# Bacillus subtilis fapR (Transcription factor FapR)

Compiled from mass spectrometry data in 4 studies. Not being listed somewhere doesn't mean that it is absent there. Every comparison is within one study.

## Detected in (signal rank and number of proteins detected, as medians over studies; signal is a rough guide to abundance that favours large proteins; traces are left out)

  cultured cells	no. 900 of 1700 (2 studies, 880 to 920)
  spores and germinating cells	no. 870 of 1500 (1 study)
  pellicle biofilm	no. 1500 of 2500 (1 study)

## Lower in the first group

  3% ethanol (60 min) vs untreated [Bacillus subtilis PY79 wild-type cells]: 1.8-fold (n=3)
  3% ethanol (60 min) vs untreated, in stressosome deletion strain [Bacillus subtilis PY79 cells with clean deletion of rsbRA-rsbS and all other stressosome components]: 1.5-fold (n=3)
  3% ethanol (60 min) vs untreated, in rsbRA/rsbS stop-codon strain [Bacillus subtilis PY79 cells with stop codons in rsbRA and rsbS and deletion of other stressosome components]: 1.6-fold (n=3)
  32 h vs 8 h of biofilm growth [pellicle biofilm of Bacillus subtilis NCIB 3610]: 1.7-fold (n=3)